# Bos taurus Beta-crystallin B2 (CRYBB2) [P02522]

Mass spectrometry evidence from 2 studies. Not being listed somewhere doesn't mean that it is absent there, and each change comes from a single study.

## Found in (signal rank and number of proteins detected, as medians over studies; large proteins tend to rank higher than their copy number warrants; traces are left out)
- vitreous humor [#10 of 1200 (1 study)]

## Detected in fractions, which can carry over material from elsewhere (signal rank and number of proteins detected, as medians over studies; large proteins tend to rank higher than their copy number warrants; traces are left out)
- lens cortex, soluble fraction [#2 of 710 (1 study)]
- lens cortex, insoluble fraction [#4 of 1200 (1 study)]

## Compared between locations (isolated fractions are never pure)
- insoluble fraction of lens cortex fiber cells from bovine lenses; outer cortex region 2 vs inner cortex: 2.1x lower (n=4)